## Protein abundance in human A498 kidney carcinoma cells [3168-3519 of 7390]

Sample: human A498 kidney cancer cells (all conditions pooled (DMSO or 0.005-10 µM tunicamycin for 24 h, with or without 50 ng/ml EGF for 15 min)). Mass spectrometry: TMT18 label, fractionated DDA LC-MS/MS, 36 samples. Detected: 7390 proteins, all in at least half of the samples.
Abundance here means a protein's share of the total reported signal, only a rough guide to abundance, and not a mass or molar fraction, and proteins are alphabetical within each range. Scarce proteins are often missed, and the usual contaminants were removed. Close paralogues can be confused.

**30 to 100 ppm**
ABCB8 – Mitochondrial potassium channel ATP-binding subunit
ABL1 – Tyrosine-protein kinase ABL1
ACOX1 – Peroxisomal acyl-coenzyme A oxidase 1
AGO1 – Protein argonaute-1
AKAP1 – A-kinase anchor protein 1, mitochondrial
ALAD – Delta-aminolevulinic acid dehydratase
ANAPC5 – Anaphase-promoting complex subunit 5
ANKRD13A – Ankyrin repeat domain-containing protein 13A
APPL2 – DCC-interacting protein 13-beta
ARAF – Serine/threonine-protein kinase A-Raf
ARAP1 – Arf-GAP with Rho-GAP domain, ANK repeat and PH domain-containing protein 1
ARFIP2 – Arfaptin-2
ARHGAP12 – Rho GTPase-activating protein 12
ARHGEF17 – Rho guanine nucleotide exchange factor 17
ARHGEF28 – Rho guanine nucleotide exchange factor 28
ARMC1 – Armadillo repeat-containing protein 1
ARMC10 – Armadillo repeat-containing protein 10
ASMTL – Probable bifunctional dTTP/UTP pyrophosphatase/methyltransferase protein
ATG16L1 – Autophagy-related protein 16-1
ATP5MG – ATP synthase F(0) complex subunit g, mitochondrial
ATP6V1F – V-type proton ATPase subunit F
BABAM1 – BRISC and BRCA1-A complex member 1
BABAM2 – BRISC and BRCA1-A complex member 2
BCAM – Basal cell adhesion molecule
BCR – Breakpoint cluster region protein
BDH2 – Dehydrogenase/reductase SDR family member 6
BECN1 – Beclin-1
BICD1 – Protein bicaudal D homolog 1
BRAT1 – Integrator complex assembly factor BRAT1
BRK1 – Protein BRICK1
BUD31 – Protein BUD31 homolog
C17orf75 – Protein Njmu-R1
CACNA2D1 – Voltage-dependent calcium channel subunit alpha-2/delta-1
CAMSAP1 – Calmodulin-regulated spectrin-associated protein 1
CAPN5 – Calpain-5
CARHSP1 – Calcium-regulated heat-stable protein 1
CASP2 – Caspase-2
CBS – Cystathionine beta-synthase
CCDC12 – Coiled-coil domain-containing protein 12
CCDC9B – Coiled-coil domain-containing protein 9B
CCNK – Cyclin-K
CD151 – CD151 antigen
CD55 – Complement decay-accelerating factor
CDC37L1 – Hsp90 co-chaperone Cdc37-like 1
CDC42EP1 – Cdc42 effector protein 1
CDC42EP4 – Cdc42 effector protein 4
CDK13 – Cyclin-dependent kinase 13
CDK2 – Cyclin-dependent kinase 2
CDK9 – Cyclin-dependent kinase 9
CDKN2C – Cyclin-dependent kinase 4 inhibitor C
CFAP20 – Cilia- and flagella-associated protein 20
CFAP298 – Cilia- and flagella-associated protein 298
CHCHD2/CHCHD2P9 – Coiled-coil-helix-coiled-coil-helix domain-containing protein 2
CHID1 – Chitinase domain-containing protein 1
CHTF18 – Chromosome transmission fidelity protein 18 homolog
CIAO2B – Cytosolic iron-sulfur assembly component 2B
CISD2 – CDGSH iron-sulfur domain-containing protein 2
CISD3 – CDGSH iron-sulfur domain-containing protein 3, mitochondrial
CIZ1 – Cip1-interacting zinc finger protein
CLPTM1 – Putative lipid scramblase CLPTM1
CMTR1 – Cap-specific mRNA (nucleoside-2'-O-)-methyltransferase 1
CNOT10 – CCR4-NOT transcription complex subunit 10
CNPY3 – Protein canopy homolog 3
COA3 – Cytochrome c oxidase assembly factor 3 homolog, mitochondrial
COA7 – Cytochrome c oxidase assembly factor 7
COPS7B – COP9 signalosome complex subunit 7b
COX17 – Cytochrome c oxidase copper chaperone
COX7B – Cytochrome c oxidase subunit 7B, mitochondrial
CPNE2 – Copine-2
CPSF2 – Cleavage and polyadenylation specificity factor subunit 2
CPSF4 – Cleavage and polyadenylation specificity factor subunit 4
CRIM1 – Cysteine-rich motor neuron 1 protein
CRYL1 – Lambda-crystallin homolog
CRYZL1 – Quinone oxidoreductase-like protein 1
CSNK1D – Casein kinase I isoform delta
CTPS2 – CTP synthase 2
CWC15 – Spliceosome-associated protein CWC15 homolog
DAG1 – Dystroglycan 1
DBR1 – Lariat debranching enzyme
DCAF1 – DDB1- and CUL4-associated factor 1
DCTN5 – Dynactin subunit 5
DDRGK1 – DDRGK domain-containing protein 1
DDX20 – Probable ATP-dependent RNA helicase DDX20
DDX51 – ATP-dependent RNA helicase DDX51
DHODH – Dihydroorotate dehydrogenase (quinone), mitochondrial
DHRS3 – Short-chain dehydrogenase/reductase 3
DMXL1 – DmX-like protein 1
DRG2 – Developmentally-regulated GTP-binding protein 2
EEF1E1 – Eukaryotic translation elongation factor 1 epsilon-1
EHMT1 – Histone-lysine N-methyltransferase EHMT1
EHMT2 – Histone-lysine N-methyltransferase EHMT2
EIF1/EIF1B – Eukaryotic translation initiation factor 1
EIF4A2 – Eukaryotic initiation factor 4A-II
EIPR1 – EARP and GARP complex-interacting protein 1
EMC3 – ER membrane protein complex subunit 3
EMG1 – Ribosomal RNA small subunit methyltransferase NEP1
ENDOD1 – Endonuclease domain-containing 1 protein
ENGASE – Cytosolic endo-beta-N-acetylglucosaminidase
ENOPH1 – Enolase-phosphatase E1
ENY2 – Transcription and mRNA export factor ENY2
EPB41 – Protein 4.1
EPHA2 – Ephrin type-A receptor 2
EXOSC6 – Exosome complex component MTR3
FAM177A1 – Protein FAM177A1
FAM98B – Protein FAM98B
FAS – Tumor necrosis factor receptor superfamily member 6
FBXO22 – F-box only protein 22
FHL3 – Four and a half LIM domains protein 3
FKBP1A – Peptidyl-prolyl cis-trans isomerase FKBP1A
FKBP2 – Peptidyl-prolyl cis-trans isomerase FKBP2
FSTL1 – Follistatin-related protein 1
GABARAPL1 – Gamma-aminobutyric acid receptor-associated protein-like 1
GABPA – GA-binding protein alpha chain
GADD45GIP1 – Large ribosomal subunit protein mL64
GAMT – Guanidinoacetate N-methyltransferase
GATAD2A – Transcriptional repressor p66-alpha
GCC1 – GRIP and coiled-coil domain-containing protein 1
GCDH – Glutaryl-CoA dehydrogenase, mitochondrial
GIT1 – ARF GTPase-activating protein GIT1
GLA – Alpha-galactosidase A
GLIPR2 – Golgi-associated plant pathogenesis-related protein 1
GMPR2 – GMP reductase 2
GOSR2 – Golgi SNAP receptor complex member 2
GPAA1 – GPI-anchor transamidase component GPAA1
GPATCH4 – G patch domain-containing protein 4
GPR107 – Protein GPR107
GPSM1 – G-protein-signaling modulator 1
GRAMD1A – Protein Aster-A
GTF2H1 – General transcription factor IIH subunit 1
HAGH – Hydroxyacylglutathione hydrolase, mitochondrial
HDAC7 – Histone deacetylase 7
HDHD3 – Haloacid dehalogenase-like hydrolase domain-containing protein 3
HELZ – Probable helicase with zinc finger domain
HELZ2 – 3'-5' exoribonuclease HELZ2
HERC2 – E3 ubiquitin-protein ligase HERC2
HEXIM1 – Protein HEXIM1
HMGN4 – High mobility group nucleosome-binding domain-containing protein 4
HNF4A – Hepatocyte nuclear factor 4-alpha
HSF1 – Heat shock factor protein 1
HSPG2 – Basement membrane-specific heparan sulfate proteoglycan core protein
INPP4B – Inositol polyphosphate 4-phosphatase type II
IRF2BP1 – Interferon regulatory factor 2-binding protein 1
ITCH – E3 ubiquitin-protein ligase Itchy homolog
ITGA2 – Integrin alpha-2
JMJD6 – Bifunctional arginine demethylase and lysyl-hydroxylase JMJD6
KCMF1 – E3 ubiquitin-protein ligase KCMF1
KIAA0319L – Dyslexia-associated protein KIAA0319-like protein
KIF2C – Kinesin-like protein KIF2C
KRR1 – KRR1 small subunit processome component homolog
LACTB – Serine beta-lactamase-like protein LACTB, mitochondrial
LCLAT1 – Lysocardiolipin acyltransferase 1
LCMT1 – Leucine carboxyl methyltransferase 1
LRRC41 – Leucine-rich repeat-containing protein 41
LRWD1 – Leucine-rich repeat and WD repeat-containing protein 1
LSM12 – Protein LSM12
LSM6 – U6 snRNA-associated Sm-like protein LSm6
LTV1 – Protein LTV1 homolog
MAGED1 – Melanoma-associated antigen D1
MALT1 – Mucosa-associated lymphoid tissue lymphoma translocation protein 1
MAP1LC3B/MAP1LC3B2/MAP1LC3A – Microtubule-associated protein 1 light chain 3 beta
MAPK14 – Mitogen-activated protein kinase 14
MAPK9 – Mitogen-activated protein kinase 9
MAPRE2 – Microtubule-associated protein RP/EB family member 2
MARK2 – Serine/threonine-protein kinase MARK2
MAVS – Mitochondrial antiviral-signaling protein
MBD2 – Methyl-CpG-binding domain protein 2
MED23 – Mediator of RNA polymerase II transcription subunit 23
MIDEAS – Mitotic deacetylase-associated SANT domain protein
MME – Neprilysin
MMUT – Methylmalonyl-CoA mutase, mitochondrial
MOXD1 – DBH-like monooxygenase protein 1
MPI – Mannose-6-phosphate isomerase
MPST – 3-mercaptopyruvate sulfurtransferase
MPZL1 – Myelin protein zero-like protein 1
MRM3 – rRNA methyltransferase 3, mitochondrial
MRPL23 – Large ribosomal subunit protein uL23m
MRPL32 – Large ribosomal subunit protein bL32m
MRPL4 – Large ribosomal subunit protein uL4m
MRPL9 – Large ribosomal subunit protein bL9m
MRPS11 – Small ribosomal subunit protein uS11m
MRPS16 – Small ribosomal subunit protein bS16m
MRPS18A – Large ribosomal subunit protein mL66
MRPS26 – Small ribosomal subunit protein mS26
MRPS30 – Large ribosomal subunit protein mL65
MSH3 – DNA mismatch repair protein Msh3
MTA1 – Metastasis-associated protein MTA1
MTMR10 – Myotubularin-related protein 10
MTMR6 – Phosphatidylinositol-3,5-bisphosphate 3-phosphatase MTMR6
NAA35 – N-alpha-acetyltransferase 35, NatC auxiliary subunit
NDE1 – Nuclear distribution protein nudE homolog 1
NDUFA2 – NADH dehydrogenase [ubiquinone] 1 alpha subcomplex subunit 2
NDUFA6 – NADH dehydrogenase [ubiquinone] 1 alpha subcomplex subunit 6
NDUFB9 – NADH dehydrogenase [ubiquinone] 1 beta subcomplex subunit 9
NDUFC2/NDUFC2-KCTD14 – NADH dehydrogenase [ubiquinone] 1 subunit C2
NDUFS7 – NADH dehydrogenase [ubiquinone] iron-sulfur protein 7, mitochondrial
NEDD1 – Protein NEDD1
NEK6 – Serine/threonine-protein kinase Nek6
NELFCD – Negative elongation factor C/D
NFIB – Nuclear factor 1 B-type
NFIX – Nuclear factor 1 X-type
NIP7 – 60S ribosome subunit biogenesis protein NIP7 homolog
NME3 – Nucleoside diphosphate kinase 3
NME7 – Nucleoside diphosphate kinase homolog 7
NOL3 – Nucleolar protein 3
NOL9 – Polynucleotide 5'-hydroxyl-kinase NOL9
NOM1 – Nucleolar MIF4G domain-containing protein 1
NPTN – Neuroplastin
NQO2 – Ribosyldihydronicotinamide dehydrogenase [quinone]
NR2F2 – COUP transcription factor 2
NSA2 – Ribosome biogenesis protein NSA2 homolog
NUDT1 – Oxidized purine nucleoside triphosphate hydrolase
OTUD6B – Deubiquitinase OTUD6B
OTULIN – Ubiquitin thioesterase otulin
PAK1 – Serine/threonine-protein kinase PAK 1
PAK1IP1 – p21-activated protein kinase-interacting protein 1
PARP14 – Protein mono-ADP-ribosyltransferase PARP14
PATJ – InaD-like protein
PCCA – Propionyl-CoA carboxylase alpha chain, mitochondrial
PCCB – Propionyl-CoA carboxylase beta chain, mitochondrial
PDE12 – 2',5'-phosphodiesterase 12
PDPK1/PDPK2P – 3-phosphoinositide-dependent protein kinase 1
PDZD11 – PDZ domain-containing protein 11
PEF1 – Peflin
PHF3 – PHD finger protein 3
PIN1 – Peptidyl-prolyl cis-trans isomerase NIMA-interacting 1
PIP4K2C – Phosphatidylinositol 5-phosphate 4-kinase type-2 gamma
PIP5K1A – Phosphatidylinositol 4-phosphate 5-kinase type-1 alpha
PKD2 – Polycystin-2
PLGRKT – Plasminogen receptor (KT)
POGLUT2 – Protein O-glucosyltransferase 2
POGLUT3 – Protein O-glucosyltransferase 3
POGZ – Pogo transposable element with ZNF domain
POLR1C – DNA-directed RNA polymerases I and III subunit RPAC1
PPAN – Suppressor of SWI4 1 homolog
PPIL4 – Peptidyl-prolyl cis-trans isomerase-like 4
PPM1B – Protein phosphatase 1B
PPOX – Protoporphyrinogen oxidase
PPP2R1B – Serine/threonine-protein phosphatase 2A 65 kDa regulatory subunit A beta isoform
PPP4R2 – Serine/threonine-protein phosphatase 4 regulatory subunit 2
PRC1 – Protein regulator of cytokinesis 1
PRKACB – cAMP-dependent protein kinase catalytic subunit beta
PRKAR2A – cAMP-dependent protein kinase type II-alpha regulatory subunit
PRKCI – Protein kinase C iota type
PRNP – Major prion protein
PRUNE1 – Exopolyphosphatase PRUNE1
PSMB10 – Proteasome subunit beta type-10
PSMB9 – Proteasome subunit beta type-9
PTER – N-acetyltaurine hydrolase
PYM1 – Partner of Y14 and mago
Q6ZSR9 – Uncharacterized protein FLJ45252
RAB12 – Ras-related protein Rab-12
RAB21 – Ras-related protein Rab-21
RAB23 – Ras-related protein Rab-23
RABEPK – Rab9 effector protein with kelch motifs
RABGGTB – Geranylgeranyl transferase type-2 subunit beta
RABL3 – Rab-like protein 3
RALB – Ras-related protein Ral-B
RAP2C – Ras-related protein Rap-2c
RAPGEF2 – Rap guanine nucleotide exchange factor 2
RB1 – Retinoblastoma-associated protein
RBM27 – RNA-binding protein 27
RBM42 – RNA-binding protein 42
RCC1L – RCC1-like G exchanging factor-like protein
RER1 – Protein RER1
REXO2 – Oligoribonuclease, mitochondrial
REXO4 – RNA exonuclease 4
RILPL1 – RILP-like protein 1
RIPK4 – Receptor-interacting serine/threonine-protein kinase 4
RLIG1 – RNA ligase 1
RNASEH2A – Ribonuclease H2 subunit A
RPA2 – Replication protein A 32 kDa subunit
RPA3 – Replication protein A 14 kDa subunit
RPL7L1 – Ribosomal protein uL30-like
RRAD – GTP-binding protein RAD
RRP9 – U3 small nucleolar RNA-interacting protein 2
SCAF8 – SR-related and CTD-associated factor 8
SDHAF2 – Succinate dehydrogenase assembly factor 2, mitochondrial
SENP3 – Sentrin-specific protease 3
SEPHS1 – Selenide, water dikinase 1
SEPTIN5 – Septin-5
SEPTIN6 – Septin-6
SF3B5 – Splicing factor 3B subunit 5
SF3B6 – Splicing factor 3B subunit 6
SFSWAP – Splicing factor, suppressor of white-apricot homolog
SH3D19 – SH3 domain-containing protein 19
SHOC2 – Leucine-rich repeat protein SHOC-2
SHPK – Sedoheptulokinase
SIPA1L3 – Signal-induced proliferation-associated 1-like protein 3
SIRPA/SIRPB1 – Tyrosine-protein phosphatase non-receptor type substrate 1
SLC39A10 – Zinc transporter ZIP10
SMARCA1 – SWI/SNF-related matrix-associated actin-dependent regulator of chromatin subfamily A member 1
SMPD1 – Sphingomyelin phosphodiesterase
SMPDL3A – Cyclic GMP-AMP phosphodiesterase SMPDL3A
SNRPG/SNRPGP15 – Small nuclear ribonucleoprotein G
SPAG7 – Sperm-associated antigen 7
SPC24 – Kinetochore protein Spc24
SPIRE1 – Protein spire homolog 1
SRBD1 – S1 RNA-binding domain-containing protein 1
SRSF5 – Serine/arginine-rich splicing factor 5
SSR1 – Translocon-associated protein subunit alpha
STAT2 – Signal transducer and activator of transcription 2
STK4 – Serine/threonine-protein kinase 4
STRIP1 – Striatin-interacting protein 1
STRN3 – Striatin-3
STX7 – Syntaxin-7
SURF4 – Surfeit locus protein 4
SYPL1 – Synaptophysin-like protein 1
TAB1 – TGF-beta-activated kinase 1 and MAP3K7-binding protein 1
TAP1 – Antigen peptide transporter 1
TBC1D10A – TBC1 domain family member 10A
THOC1 – THO complex subunit 1
TIAL1 – Nucleolysin TIAR
TIMM8A – Mitochondrial import inner membrane translocase subunit Tim8 A
TLE1 – Transducin-like enhancer protein 1
TLE4 – Transducin-like enhancer protein 4
TLN2 – Talin-2
TLR3 – Toll-like receptor 3
TMED5 – Transmembrane emp24 domain-containing protein 5
TMED7/TICAM2 – Transmembrane emp24 domain-containing protein 7
TMEM109 – Voltage-gated monoatomic cation channel TMEM109
TPD52 – Tumor protein D52
TPD52L1 – Tumor protein D53
TRAF6 – TNF receptor-associated factor 6
TRAPPC10 – Trafficking protein particle complex subunit 10
TRIM5 – Tripartite motif-containing protein 5
TRMT61B – tRNA (adenine(58)-N(1))-methyltransferase, mitochondrial
TSC1 – Hamartin
TXNRD2 – Thioredoxin reductase 2, mitochondrial
UBE2L6 – Ubiquitin/ISG15-conjugating enzyme E2 L6
UBE2R2 – Ubiquitin-conjugating enzyme E2 R2
UBL4A – Ubiquitin-like protein 4A
UBQLN4 – Ubiquilin-4
UFC1 – Ubiquitin-fold modifier-conjugating enzyme 1
UPF2 – Regulator of nonsense transcripts 2
UQCRH/UQCRHL – Cytochrome b-c1 complex subunit 6, mitochondrial
URB2 – Unhealthy ribosome biogenesis protein 2 homolog
UTP25 – U3 small nucleolar RNA-associated protein 25 homolog
VPS16 – Vacuolar protein sorting-associated protein 16 homolog
VPS28 – Vacuolar protein sorting-associated protein 28 homolog
VPS39 – Vam6/Vps39-like protein
VTA1 – Vacuolar protein sorting-associated protein VTA1 homolog
VWA8 – von Willebrand factor A domain-containing protein 8
WDR4 – tRNA (guanine-N(7)-)-methyltransferase non-catalytic subunit WDR4
WDR77 – Methylosome protein WDR77
WTAP – Pre-mRNA-splicing regulator WTAP
WWC2 – Protein WWC2
WWTR1 – WW domain-containing transcription regulator protein 1
XIAP – E3 ubiquitin-protein ligase XIAP
XPNPEP3 – Xaa-Pro aminopeptidase 3
YTHDF1 – YTH domain-containing family protein 1
ZC3H6 – Zinc finger CCCH domain-containing protein 6
ZNF787 – Zinc finger protein 787